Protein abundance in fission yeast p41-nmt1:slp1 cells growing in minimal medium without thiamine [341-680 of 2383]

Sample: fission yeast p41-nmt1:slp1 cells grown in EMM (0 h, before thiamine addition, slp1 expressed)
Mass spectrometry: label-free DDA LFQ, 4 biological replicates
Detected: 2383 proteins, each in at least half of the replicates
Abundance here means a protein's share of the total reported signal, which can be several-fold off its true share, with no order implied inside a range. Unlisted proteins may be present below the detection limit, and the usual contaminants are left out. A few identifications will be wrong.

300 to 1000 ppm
aco2, Aconitase-ribosomal protein bL21m fusion protein
act2, Actin-related protein 3
ade4, Amidophosphoribosyltransferase
ade6, Phosphoribosylaminoimidazole carboxylase
ado1, Adenosine kinase
aru1, Arginase
cbf5, H/ACA ribonucleoprotein complex subunit cbf5
cct3, T-complex protein 1 subunit gamma
cct5, T-complex protein 1 subunit epsilon
cct6, T-complex protein 1 subunit zeta
cct7, Probable T-complex protein 1 subunit eta
cdb4, Curved DNA-binding protein
cdc3, Profilin
crn1, Coronin-like protein crn1
cyc1, Cytochrome c
eif3m, Eukaryotic translation initiation factor 3 subunit M
ekc1, Extragenic suppressor of kinetochore protein 1
elf1, mRNA export factor elf1
fkh1, Peptidyl-prolyl cis-trans isomerase
frs1, Phenylalanine--tRNA ligase beta subunit
frs2, Phenylalanine--tRNA ligase alpha subunit
gcv2, Putative glycine dehydrogenase (decarboxylating), mitochondrial
hem13, Probable oxygen-dependent coproporphyrinogen-III oxidase
his4, Imidazole glycerol phosphate synthase hisHF
int6, Eukaryotic translation initiation factor 3 subunit E
lat1, Dihydrolipoyllysine-residue acetyltransferase component of pyruvate dehydrogenase complex, mitochondrial
MDH1, Malate dehydrogenase, mitochondrial
met14, Adenylyl-sulfate kinase
mug64, Meiotically up-regulated gene 64 protein
nat10, RNA cytidine acetyltransferase
nda2, Tubulin alpha-1 chain
oca8, Probable cytochrome b5 2
pdc1, Enhancer of mRNA-decapping protein 4-like protein pdc1
rpl2702, Large ribosomal subunit protein eL27B
rpl2801, Large ribosomal subunit protein uL15B
rpl3801, Large ribosomal subunit protein eL38A
rpl4301, Large ribosomal subunit protein eL43A
rpn1, 26S proteasome regulatory subunit rpn1
rpn2, 26S proteasome regulatory subunit rpn2
rpn502/rpn501, 26S proteasome regulatory subunit rpn502
rps2402, Small ribosomal subunit protein eS24B
rtn1, Reticulon-like protein 1
sce3, Probable RNA-binding protein sce3
sds23, Protein sds23/moc1
sec21, Probable coatomer subunit gamma
sec24, Protein transport protein sec24
snu13, 13 kDa ribonucleoprotein-associated protein
sou1, Sorbose reductase sou1
SPAC24H6.10c, Putative phospho-2-dehydro-3-deoxyheptonate aldolase
SPAC2E11.16c, Putative alpha,alpha-trehalose-phosphate synthase [UDP-forming] 106 kDa subunit
SPAC31G5.05c, Ribulose-phosphate 3-epimerase
SPAC521.03, NADP-dependent 3-hydroxy acid dehydrogenase
SPAC56F8.03, Eukaryotic translation initiation factor 5B
SPAC977.14c, Putative aryl-alcohol dehydrogenase C977.14c
SPBC14C8.04, Probable acetolactate synthase small subunit
SPBC1539.06, Putative acyl-CoA-binding protein
SPBC1677.03c, Threonine dehydratase, mitochondrial
SPBC1711.08, Uncharacterized protein C1711.08
SPBC19F5.03, Uncharacterized protein C19F5.03
SPBC4.06, Probable acid phosphatase SPBC4.06
SPBC543.02c, DnaJ homolog subfamily C member 7 homolog
SPBC646.16, Probable proteasome subunit alpha type-1
SPCC965.06, Putative voltage-gated potassium channel subunit beta
srp2, Pre-mRNA-splicing factor srp2
ste13, Putative ATP-dependent RNA helicase ste13
sup35, Eukaryotic peptide chain release factor GTP-binding subunit
tif212, Probable eukaryotic translation initiation factor 2 subunit beta
tol1, 3'(2'),5'-bisphosphate nucleotidase
tps1, Alpha,alpha-trehalose-phosphate synthase [UDP-forming]
trp1, Multifunctional tryptophan biosynthesis protein
trr1, Thioredoxin reductase
tuf1, Elongation factor Tu, mitochondrial
ura5, Orotate phosphoribosyltransferase
vtc2, Vacuolar transporter chaperone complex subunit 2
wbp1, Dolichyl-diphosphooligosaccharide--protein glycosyltransferase subunit wbp1
zpr1, Zinc finger chaperone zpr1

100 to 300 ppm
abc2, ATP-binding cassette transporter abc2
abc4, ATP-binding cassette transporter abc4
acp2, F-actin-capping protein subunit beta
ade7, Phosphoribosylaminoimidazole-succinocarboxamide synthase
ade9, C-1-tetrahydrofolate synthase, mitochondrial
ags1, Cell wall alpha-1,3-glucan synthase ags1
alt1, Putative alanine aminotransferase
apl2, AP-1 complex subunit beta-1
arc2, Actin-related protein 2/3 complex subunit 2
arc4, Actin-related protein 2/3 complex subunit 4
arc5, Actin-related protein 2/3 complex subunit 5
arg5, Carbamoyl phosphate synthase arginine-specific small chain
arm1, N-terminal acetyltransferase B complex subunit arm1
arp2, Actin-related protein 2
atp16, ATP synthase subunit delta, mitochondrial
atp4, ATP synthase subunit 4, mitochondrial
atp7, ATP synthase subunit d, mitochondrial
bfr1, Brefeldin A resistance protein
bgs3, 1,3-beta-glucan synthase component bgs3
bio2, Biotin synthase
cam1, Calmodulin
cap1, Adenylyl cyclase-associated protein
cbc1, Nuclear cap-binding protein subunit 1
cbr1, NADH-cytochrome b5 reductase 1
cdc4, Myosin regulatory light chain cdc4
cdc8, Tropomyosin
cho2, Phosphatidylethanolamine N-methyltransferase
cip2, RNA-binding post-transcriptional regulator cip2
cka1, Casein kinase II subunit alpha
coq5, 2-methoxy-6-polyprenyl-1,4-benzoquinol methylase, mitochondrial
cox1, Cytochrome c oxidase subunit 1
cox2, Cytochrome c oxidase subunit 2
cox4, Cytochrome c oxidase subunit 4, mitochondrial
cox5, Cytochrome c oxidase polypeptide 5, mitochondrial
cox6, Cytochrome c oxidase subunit 6, mitochondrial
cpy1, Carboxypeptidase Y
cta4, Endoplasmic reticulum transmembrane helix translocase
cys11, Cysteine synthase 1
cys2, Serine O-succinyltransferase
cyt1, Cytochrome c1, heme protein, mitochondrial
dbp3, ATP-dependent RNA helicase dbp3
dbp5, ATP-dependent RNA helicase dbp5
dph1, Deubiquitination-protection protein dph1
dpm1, Dolichol-phosphate mannosyltransferase
ecm14, Inactive metallocarboxypeptidase ecm14
ecm33, Cell wall protein ecm33
eif3h, Eukaryotic translation initiation factor 3 subunit H
end4, Endocytosis protein end4
erg1, Squalene epoxidase erg1
erg26, Sterol-4-alpha-carboxylate 3-dehydrogenase erg26, decarboxylating
erg32, Delta(7)-sterol 5(6)-desaturase erg32
erg9, Squalene synthase
fes1, Hsp70 nucleotide exchange factor fes1
fkbp39, FK506-binding protein 39 kDa
fma2, Methionine aminopeptidase 2
fmo1, Thiol-specific monooxygenase
fum1, Fumarate hydratase, mitochondrial
gar2, Protein gar2
gas1, 1,3-beta-glucanosyltransferase gas1
gdh2, Probable NAD-specific glutamate dehydrogenase
gly1, Probable low-specificity L-threonine aldolase
gpd3, Glyceraldehyde-3-phosphate dehydrogenase 2
gpt1, UDP-glucose:glycoprotein glucosyltransferase
gpx1, Glutathione peroxidase-like peroxiredoxin gpx1
grn1, GTPase grn1
grx4, Monothiol glutaredoxin-4
gsa1, Glutathione synthetase large chain
has1, ATP-dependent RNA helicase has1
hem1, 5-aminolevulinate synthase, mitochondrial
hem2, Delta-aminolevulinic acid dehydratase
hgh1, Protein HGH1 homolog
hht1/hht3, Histone H3.1/H3.2
his3, Histidinol-phosphate aminotransferase
his7, Histidine biosynthesis bifunctional protein his7
hmg1, 3-hydroxy-3-methylglutaryl-coenzyme A reductase
hob3, Protein hob3
hsp78, Heat shock protein 78, mitochondrial
hsp9, Heat shock protein hsp9
idh1, Isocitrate dehydrogenase [NAD] subunit 1, mitochondrial
idi1, Isopentenyl-diphosphate delta-isomerase
imp1, Importin subunit alpha-2
kap95, Importin subunit beta-1
kgd1, 2-oxoglutarate dehydrogenase, mitochondrial
lcf2, Long-chain-fatty-acid--CoA ligase 2
let1, 26S proteasome regulatory subunit 8 homolog
mbf1, Multiprotein-bridging factor 1
mdn1, Midasin
met16, Probable phosphoadenosine phosphosulfate reductase
met7, Probable folylpolyglutamate synthase
met9, Methylenetetrahydrofolate reductase 1
mgl1, Putative monoglyceride lipase
mlo3, mRNA export protein mlo3
mts2, 26S proteasome regulatory subunit 4 homolog
mug138, Putative zinc protease mug138
mvd1, Diphosphomevalonate decarboxylase
nat1, N-terminal acetyltransferase A complex subunit nat1
nog1, Probable nucleolar GTP-binding protein 1
not1, General negative regulator of transcription subunit 1
nro1, Negative regulator of ofd1
oac1, Mitochondrial oxaloacetate transport protein
ofd1, Prolyl 3,4-dihydroxylase ofd1
pcn1, Proliferating cell nuclear antigen
pex16, Peroxisomal membrane protein PEX16
pgr1, Glutathione reductase
pim1, Lon protease homolog, mitochondrial
pob3, FACT complex subunit pob3
pre3, Probable proteasome subunit beta type-1
pre6, Probable proteasome subunit alpha type-4
pre8, Probable proteasome subunit alpha type-2
pro1, Probable gamma-glutamyl phosphate reductase
prp2, Splicing factor U2AF 59 kDa subunit
ptc3, Protein phosphatase 2C homolog 3
ptf1, Pdp3-interacting factor 1
pup2, Probable proteasome subunit alpha type-5
pup3, Probable proteasome subunit beta type-3
pvg1, Pyruvyl transferase 1
qcr7, Cytochrome b-c1 complex subunit 7
rhp23, UV excision repair protein rhp23
rib4, 6,7-dimethyl-8-ribityllumazine synthase
rki1, Ribose-5-phosphate isomerase
rli1, Translation initiation factor rli1
rmt1, Protein arginine N-methyltransferase 1
rna1, Ran GTPase-activating protein 1
rnc1, RNA-binding protein rnc1
rpa1, DNA-directed RNA polymerase I subunit rpa1
rpa2, Probable DNA-directed RNA polymerase I subunit RPA2
rpl1701, Large ribosomal subunit protein uL22A
rpl1801, Large ribosomal subunit protein eL18A
rpl3202, Large ribosomal subunit protein eL32A
rpl35b, Large ribosomal subunit protein eL33A
rpl3702/rpl3703, Large ribosomal subunit protein eL37B
rpl3802, Large ribosomal subunit protein eL38B
rpl42, Large ribosomal subunit protein eL42
rpn12, 26S proteasome regulatory subunit rpn12
rpn3, Probable 26S proteasome regulatory subunit rpn3
rpn6, Probable 26S proteasome regulatory subunit rpn6
rpn7, 26S proteasome regulatory subunit rpn7
rpn8, 26S proteasome regulatory subunit rpn8
rpn9, Probable 26S proteasome regulatory subunit rpn9
rpp202, Large ribosomal subunit protein P2B
rps1501, Small ribosomal subunit protein uS19A
rps1902, Small ribosomal subunit protein eS19B
rps2601, Small ribosomal subunit protein eS26A
rps902, Small ribosomal subunit protein uS4B
rpt1, 26S proteasome regulatory subunit 7 homolog
rpt3, 26S proteasome regulatory subunit 6B homolog
rpt4, Probable 26S proteasome subunit rpt4
rrp5, rRNA biogenesis protein rrp5
rvb1, RuvB-like helicase 1
rvb2, RuvB-like helicase 2
sal3, Importin subunit beta-3
sap1, Switch-activating protein 1
sbp1, Ran-specific GTPase-activating protein 1
scs2, Vesicle-associated membrane protein-associated protein scs2
scs7, Ceramide very long chain fatty acid hydroxylase scs7
sdh2, Succinate dehydrogenase [ubiquinone] iron-sulfur subunit, mitochondrial
seb1, Rpb7-binding protein seb1
sec14, Sec14 cytosolic factor
sec18, Vesicular-fusion protein sec18
sec231, Protein transport protein sec23-1
sec26, Coatomer subunit beta
sec28, Probable coatomer subunit epsilon
sey1, Protein sey1
sgt2, Small glutamine-rich tetratricopeptide repeat-containing protein 2
shm2, Serine hydroxymethyltransferase, mitochondrial
snf21, Chromatin structure-remodeling complex subunit snf21
sod1, Superoxide dismutase [Cu-Zn]
sod2, Superoxide dismutase [Mn], mitochondrial
SPAC1039.06, D-serine dehydratase
SPAC1093.02, Probable pyridoxamine 5'-phosphate oxidase
SPAC11D3.15, Uncharacterized protein C11D3.15
SPAC12G12.07c, Uncharacterized protein C12G12.07c
SPAC13A11.05, Putative aminopeptidase C13A11.05
SPAC16C9.02c, S-methyl-5'-thioadenosine phosphorylase
SPAC19G12.05, Uncharacterized mitochondrial carrier C19G12.05
SPAC19G12.09, NAD/NADP-dependent indole-3-acetaldehyde reductase
SPAC1F5.06, Heat shock protein 70 homolog lhs1
SPAC22G7.01c, Uncharacterized peptidase C22G7.01c
SPAC23G3.12c, PDZ domain-containing protein C23G3.12c
SPAC26A3.11, Hydrolase C26A3.11
SPAC27F1.06c, Probable peptidyl-prolyl cis-trans isomerase C27F1.06c
SPAC29E6.06c, Probable cysteine--tRNA ligase
SPAC3H1.05, Probable CAAX prenyl protease 1
SPAC589.06c, Uncharacterized protein C589.06c
SPAC5H10.10, Putative NADPH dehydrogenase C5H10.10
SPAC694.04c, MYG1 protein C694.04c
SPAC6G10.04c, Probable proteasome subunit alpha type-6
SPAC890.06, Probable nucleoporin C890.06
SPAC9.07c, Uncharacterized GTP-binding protein C9.07c
SPAC9G1.05, Uncharacterized WD repeat-containing protein C9G1.05
SPBC106.03, UPF0744 protein C106.03
SPBC1198.05, Guanylate kinase
SPBC1271.04c, Probable deoxyhypusine synthase
SPBC13G1.02, Probable mannose-1-phosphate guanyltransferase
SPBC16A3.02c, Zinc-type alcohol dehydrogenase-like protein C16A3.02c
SPBC16H5.12c, Uncharacterized protein C16H5.12c
SPBC1773.04, Putative uncharacterized oxidoreductase C1773.04
SPBC17G9.06c, Putative lysine N-acyltransferase C17G9.06c
SPBC21D10.11c, Probable cysteine desulfurase, mitochondrial
SPBC25H2.16c, Probable ADP-ribosylation factor-binding protein C25H2.16c
SPBC30D10.14, Uncharacterized AIM2 family protein C30D10.14
SPBC354.07c, Oxysterol-binding protein homolog C354.07c
SPBC365.01, CRAL-TRIO domain-containing protein C365.01
SPBC36B7.08c, Putative nucleosome assembly protein C36B7.08c
SPBC3E7.07c, Protein PBDC1 homolog
SPBC3H7.07c, Probable phosphoserine phosphatase
SPBC4.03c, Uncharacterized protein C4.03c
SPBC4B4.04, Eukaryotic translation initiation factor 2A
SPBC646.07c, Putative enoyl reductase C646.07c
SPBC713.03, Putative D-lactate dehydrogenase C713.03, mitochondrial
SPBC725.01, Aspartate aminotransferase, mitochondrial
SPBC776.07, Mitochondrial acidic protein mam33
SPBC800.10c, Uncharacterized calcium-binding protein C800.10c
SPBC947.15c, Probable NADH-ubiquinone oxidoreductase C947.15c, mitochondrial
SPCC1223.14, Chorismate synthase
SPCC1259.09c, Probable pyruvate dehydrogenase protein X component, mitochondrial
SPCC162.02c, Uncharacterized protein C162.02c
SPCC1620.06c, Ribose-phosphate pyrophosphokinase 2
SPCC1672.03c, Probable guanine deaminase
SPCC1682.09c, Uncharacterized mitochondrial carrier C1682.09c
SPCC16C4.10, Probable 6-phosphogluconolactonase
SPCC1840.05c, Probable phosphoribomutase
SPCC663.09c, Uncharacterized oxidoreductase C663.09c
SPCC70.03c, Probable proline dehydrogenase, mitochondrial
SPCC736.13, Uncharacterized oxidoreductase C736.13
SPCC962.01, Uncharacterized protein C962.01
spo15, Sporulation-specific protein 15
spt16, FACT complex subunit spt16
spt6, Transcription elongation factor spt6
srp68, Signal recognition particle subunit srp68
srp72, Signal recognition particle subunit srp72
stt3, Dolichyl-diphosphooligosaccharide--protein glycosyltransferase subunit stt3
sui1, Protein translation factor sui1
sup45, Eukaryotic peptide chain release factor subunit 1
tbp1, 26S proteasome regulatory subunit 6A
tcd1, tRNA threonylcarbamoyladenosine dehydratase
tcg1, Single-stranded TG1-3 DNA-binding protein
thr1, Homoserine kinase
tif11, Eukaryotic translation initiation factor 1A
tif35, Eukaryotic translation initiation factor 3 subunit G
tif5, Probable eukaryotic translation initiation factor 5
tom40, Probable mitochondrial import receptor subunit tom40
tom70, Probable mitochondrial import receptor subunit tom70
tpp1, Trehalose-phosphatase
trm10, tRNA (guanine(9)-N1)-methyltransferase
trp3, Probable anthranilate synthase component 1
ubp15, Ubiquitin carboxyl-terminal hydrolase 15
uge1, UDP-glucose 4-epimerase uge1
ura3, Dihydroorotate dehydrogenase (quinone), mitochondrial
ura4, Orotidine 5'-phosphate decarboxylase
ura7, CTP synthase
ure1, Urease
utp10, U3 small nucleolar RNA-associated protein 10
vht1, Vitamin H transporter 1
vma4, V-type proton ATPase subunit E
vph1, V-type proton ATPase subunit a
vps1, Vacuolar protein sorting-associated protein 1
vtc4, Vacuolar transporter chaperone complex subunit 4
wis2, 40 kDa peptidyl-prolyl cis-trans isomerase
wrs1, Tryptophan--tRNA ligase, cytoplasmic
xpo1, Exportin-1
yakc, Aldo-keto reductase yakc [NADP(+)]
ypt3, GTP-binding protein ypt3
zta1, Probable quinone oxidoreductase